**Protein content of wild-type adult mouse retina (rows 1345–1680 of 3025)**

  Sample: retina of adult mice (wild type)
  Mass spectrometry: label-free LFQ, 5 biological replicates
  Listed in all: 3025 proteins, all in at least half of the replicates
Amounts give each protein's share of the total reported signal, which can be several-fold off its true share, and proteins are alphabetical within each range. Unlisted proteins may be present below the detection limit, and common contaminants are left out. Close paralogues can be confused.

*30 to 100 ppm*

| gene name | protein id |
| --- | --- |
| Aamdc | Q8R0P4 |
| Abhd12 | Q99LR1 |
| Acad8 | Q9D7B6 |
| Acadl | P51174 |
| Acsl1 | P41216 |
| Actl6a | Q9Z2N8 |
| Acyp2 | P56375 |
| Afg3l2 | Q8JZQ2 |
| Ahcyl2 | Q68FL4 |
| Aimp2 | Q8R010 |
| Aip | O08915 |
| Aipl1 | Q924K1 |
| Akap12 | Q9WTQ5 |
| Alad | P10518 |
| Alg2 | Q9DBE8 |
| Alkbh5 | Q3TSG4 |
| Ank1 | Q02357 |
| Anxa7 | Q07076 |
| Ap3m2 | Q8R2R9 |
| Apeh | Q8R146 |
| Apmap | Q9D7N9 |
| Apoe | P08226 |
| Arfgap1 | Q9EPJ9 |
| Arfgap2 | Q99K28 |
| Arfip2 | Q8K221 |
| Arglu1 | Q3UL36 |
| Arid1a | A2BH40 |
| Arl6 | O88848 |
| Arl6ip5 | Q8R5J9 |
| Arl8a | Q8VEH3 |
| Arpc2 | Q9CVB6 |
| Arpc5l | Q9D898 |
| As3mt | Q91WU5 |
| Asah1 | Q9WV54 |
| Asl | Q91YI0 |
| Ate1 | Q9Z2A5 |
| Atp5mk | Q78IK2 |
| Atp6v0c | P63082 |
| Bag6 | Q9Z1R2 |
| Bbs4 | Q8C1Z7 |
| Bcap31 | Q61335 |
| Blmh | Q8R016 |
| Blvra | Q9CY64 |
| Cabp4 | Q8VHC5 |
| Camk2a | P11798 |
| Capns1 | O88456 |
| Cars1 | Q9ER72 |
| Casz1 | Q9CWL2 |
| Cbx5 | Q61686 |
| Cd47 | Q61735 |
| Cdc73 | Q8JZM7 |
| Cdk5 | P49615 |
| Cdkn2aip | Q8BI72 |
| Celf4 | Q7TSY6 |
| Cenpv | Q9CXS4 |
| Cfdp1 | O88271 |
| Cherp | Q8CGZ0 |
| Chmp5 | Q9D7S9 |
| Clint1 | Q99KN9 |
| Clip2 | Q9Z0H8 |
| Clu | Q06890 |
| Cmpk2 | Q3U5Q7 |
| Cntfr | O88507 |
| Copb2 | O55029 |
| Cope | O89079 |
| Copg1 | Q9QZE5 |
| Cops5 | O35864 |
| Cox7c | P17665 |
| Cpt2 | P52825 |
| Crkl | P47941 |
| Cryba1 | P02525 |
| Crygb | P04344 |
| Csde1 | Q91W50 |
| Csrp1 | P97315 |
| Ctcf | Q61164 |
| Ctnnd1 | P30999 |
| Cul5 | Q9D5V5 |
| Cutc | Q9D8X1 |
| Cwc15 | Q9JHS9 |
| Cyb5a | P56395 |
| Cygb | Q9CX80 |
| Dclk1 | Q9JLM8 |
| Dctn3 | Q9Z0Y1 |
| Dctn4 | Q8CBY8 |
| Dkc1 | Q9ESX5 |
| Dnajb11 | Q99KV1 |
| Dnajc11 | Q5U458 |
| Dnm2 | P39054 |
| Dpf3 | P58269 |
| Dpp3 | Q99KK7 |
| Dync1li2 | Q6PDL0 |
| Dynll1 | P63168 |
| Eea1 | Q8BL66 |
| Efhd2 | Q9D8Y0 |
| Eif3b | Q8JZQ9 |
| Eif3c | Q8R1B4 |
| Eif3d | O70194 |
| Eif3g | Q9Z1D1 |
| Eif3h | Q91WK2 |
| Eif3i | Q9QZD9 |
| Eif4e | P63073 |
| Eif4g2 | Q62448 |
| Eif4g3 | Q80XI3 |
| Eloc | P83940 |
| Epb41l1 | Q9Z2H5 |
| Ephx2 | P34914 |
| Epm2aip1 | Q8VEH5 |
| Eps15l1 | Q60902 |
| Erp44 | Q9D1Q6 |
| Etfdh | Q921G7 |
| Ezr | P26040 |
| Faf2 | Q3TDN2 |
| Fam114a2 | Q8VE88 |
| Fam120c | Q8C3F2 |
| Fip1l1 | Q9D824 |
| Fis1 | Q9CQ92 |
| Fn3krp | Q8K274 |
| Foxj2 | Q9ES18 |
| Fxr2 | Q9WVR4 |
| Gad2 | P48320 |
| Gcsh | Q91WK5 |
| Gmfb | Q9CQI3 |
| Gnas | P63094 |
| Gnat2 | P50149 |
| Gnaz | O70443 |
| Gng7 | Q61016 |
| Gpm6b | P35803 |
| Gps1 | Q99LD4 |
| Gpx1 | P11352 |
| Gstm5 | P48774 |
| Gsto1 | O09131 |
| Guca1a | P43081 |
| Gucy1a1 | Q9ERL9 |
| Gucy1b1 | O54865 |
| Gyg1 | Q9R062 |
| Hars1 | Q61035 |
| Hcn1 | O88704 |
| Hdac2 | P70288 |
| Hgs | Q99LI8 |
| Hmox2 | O70252 |
| Hpca | P84075 |
| Hpcal1 | P62748 |
| Hsd17b4 | P51660 |
| Hsph1 | Q61699 |
| Htra2 | Q9JIY5 |
| Ipo5 | Q8BKC5 |
| Ipo7 | Q9EPL8 |
| Iqsec1 | Q8R0S2 |
| Isoc2a | P85094 |
| Isyna1 | Q9JHU9 |
| Lactb | Q9EP89 |
| Lars1 | Q8BMJ2 |
| Lman1 | Q9D0F3 |
| Lrba | Q9ESE1 |
| Lrp1 | Q91ZX7 |
| Lrrc47 | Q505F5 |
| Lsm3 | P62311 |
| Lsm4 | Q9QXA5 |
| Lsm7 | Q9CQQ8 |
| Lypla1 | P97823 |
| Lztfl1 | Q9JHQ5 |
| Manf | Q9CXI5 |
| Map1lc3a | Q91VR7 |
| Map1lc3b | Q9CQV6 |
| Mat2b | Q99LB6 |
| Mbnl2 | Q8C181 |
| Mcu | Q3UMR5 |
| Mdm1 | Q9D067 |
| Metap2 | O08663 |
| Mfap1 | Q9CQU1 |
| Mlf2 | Q99KX1 |
| Mocs3 | A2BDX3 |
| Mpc1 | P63030 |
| Mpp4 | Q6P7F1 |
| Mrpl12 | Q9DB15 |
| Msra | Q9D6Y7 |
| Mtch2 | Q791V5 |
| Mtrex | Q9CZU3 |
| Mtx2 | O88441 |
| Mybbp1a | Q7TPV4 |
| Myg1 | Q9JK81 |
| Nae1 | Q8VBW6 |
| Nampt | Q99KQ4 |
| Nbea | Q9EPN1 |
| Nceh1 | Q8BLF1 |
| Ndufa3 | Q9CQ91 |
| Ndufb1 | P0DN34 |
| Ndufs7 | Q9DC70 |
| Ndufv3 | Q8BK30 |
| Nid1 | P10493 |
| Nmt1 | O70310 |
| Nnt | Q61941 |
| Nol3 | Q9D1X0 |
| Npl | Q9DCJ9 |
| Nucks1 | Q80XU3 |
| Nup93 | Q8BJ71 |
| Ociad1 | Q9CRD0 |
| Ogt | Q8CGY8 |
| Opa3 | Q505D7 |
| Optn | Q8K3K8 |
| Pcbp4 | P57724 |
| Pcca | Q91ZA3 |
| Pcif1 | P59114 |
| Pcmtd2 | Q8BHD8 |
| Pcp4l1 | Q6W8Q3 |
| Pcyox1 | Q9CQF9 |
| Pcyt1a | P49586 |
| Pdap1 | Q3UHX2 |
| Pdcd5 | P56812 |
| Pex5l | Q8C437 |
| Pfdn5 | Q9WU28 |
| Phf2 | Q9WTU0 |
| Picalm | Q7M6Y3 |
| Pin4 | Q9CWW6 |
| Pkp4 | Q68FH0 |
| Plekho2 | Q8K124 |
| Plrg1 | Q922V4 |
| Pls3 | Q99K51 |
| Plxnb2 | B2RXS4 |
| Polr2b | Q8CFI7 |
| Ppfia2 | Q8BSS9 |
| Ppil1 | Q9D0W5 |
| Ppm1g | Q61074 |
| Ppp1r1a | Q9ERT9 |
| Ppp1r2 | Q9DCL8 |
| Ppp2r5e | Q61151 |
| Ppp3r1 | Q63810 |
| Ppp5c | Q60676 |
| Pqbp1 | Q91VJ5 |
| Prepl | Q8C167 |
| Prkra | Q9WTX2 |
| Prnp | P04925 |
| Prom1 | O54990 |
| Prpf3 | Q922U1 |
| Prrc2c | Q3TLH4 |
| Psd3 | Q2PFD7 |
| Psma4 | Q9R1P0 |
| Psmb2 | Q9R1P3 |
| Psmb5 | O55234 |
| Psmd9 | Q9CR00 |
| Ptgr2 | Q8VDQ1 |
| Ptpn23 | Q6PB44 |
| Pzp | Q61838 |
| Rab18 | P35293 |
| Rab21 | P35282 |
| Rab5b | P61021 |
| Rab6a | P35279 |
| Rabep1 | O35551 |
| Rad23a | P54726 |
| Rala | P63321 |
| Rangap1 | P46061 |
| Rbm12 | Q8R4X3 |
| Rbm25 | B2RY56 |
| Rcc2 | Q8BK67 |
| Rhot1 | Q8BG51 |
| Rmdn3 | Q3UJU9 |
| Rpl13a | P19253 |
| Rpl35a | O55142 |
| Rpl37a | P61514 |
| Rpl39 | P62892 |
| Rrbp1 | Q99PL5 |
| Sar1a | P36536 |
| Scamp5 | Q9JKD3 |
| Scrn2 | Q8VCA8 |
| Sdf2 | Q9DCT5 |
| Sec14l2 | Q99J08 |
| Sec23a | Q01405 |
| Serpina1c/Serpina1a | Q00896 |
| Sf3b5 | Q923D4 |
| Sgtb | Q8VD33 |
| Sh3bgrl | Q9JJU8 |
| Sh3bgrl2 | Q8BG73 |
| Sirpa | P97797 |
| Slc17a7 | Q3TXX4 |
| Slc27a1 | Q60714 |
| Slc6a9 | P28571 |
| Smchd1 | Q6P5D8 |
| Smndc1 | Q8BGT7 |
| Smu1 | Q3UKJ7 |
| Snrnp40 | Q6PE01 |
| Snrpc | Q62241 |
| Snrpe | P62305 |
| Snrpg | P62309 |
| Snx2 | Q9CWK8 |
| Sord | Q64442 |
| Spag9 | Q58A65 |
| Srp14 | P16254 |
| Srprb | P47758 |
| Srsf6 | Q3TWW8 |
| Ssrp1 | Q08943 |
| Stx12 | Q9ER00 |
| Stx7 | O70439 |
| Sugp2 | Q8CH09 |
| Supt16h | Q920B9 |
| Synm | Q70IV5 |
| Syt2 | P46097 |
| Tbcb | Q9D1E6 |
| Tdrd7 | Q8K1H1 |
| Thop1 | Q8C1A5 |
| Timm10 | P62073 |
| Timm8a1 | Q9WVA2 |
| Timm9 | Q9WV98 |
| Tmed10 | Q9D1D4 |
| Tmx1 | Q8VBT0 |
| Tnfaip3 | Q60769 |
| Tnpo1 | Q8BFY9 |
| Tom1 | O88746 |
| Tomm22 | Q9CPQ3 |
| Tpd52l2 | Q9CYZ2 |
| Tpp1 | O89023 |
| Ttc8 | Q8VD72 |
| Ttyh1 | Q9D3A9 |
| Txndc12 | Q9CQU0 |
| Txnrd1 | Q9JMH6 |
| Uba3 | Q8C878 |
| Ube2m | P61082 |
| Ubxn7 | Q6P5G6 |
| Ufc1 | Q9CR09 |
| Ufm1 | P61961 |
| Uggt1 | Q6P5E4 |
| Uqcc2 | Q9CQY6 |
| Usp14 | Q9JMA1 |
| Vbp1 | P61759 |
| Vps4a | Q8VEJ9 |
| Vrk1 | Q80X41 |
| Vsx2 | Q61412 |
| Vta1 | Q9CR26 |
| Wdr37 | Q8CBE3 |
| Wdr47 | Q8CGF6 |
| Wdr5 | P61965 |
| Xpo1 | Q6P5F9 |
| Xrn2 | Q9DBR1 |
| Yju2 | Q9D6J3 |
| Ylpm1 | Q9R0I7 |
| Znf22 | Q9ERU3 |
| Znf638 | Q61464 |